At5g03180, RING/U-box superfamily protein in Arabidopsis thaliana

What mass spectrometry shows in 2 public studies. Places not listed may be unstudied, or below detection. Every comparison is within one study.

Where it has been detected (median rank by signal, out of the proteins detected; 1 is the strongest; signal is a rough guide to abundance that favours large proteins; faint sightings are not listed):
* seed  rank 4300 of 7800 (1 study)

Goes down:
* seeds of Arabidopsis thaliana accession Col-0; imbibed (48 h) vs after-ripened seeds, monosomal fraction: quantified only in Col AR mono (n=3)
* seeds of Arabidopsis thaliana accession Cvi-0; imbibed (48 h) vs after-ripened seeds, monosomal fraction: quantified only in Cvi AR mono (n=3)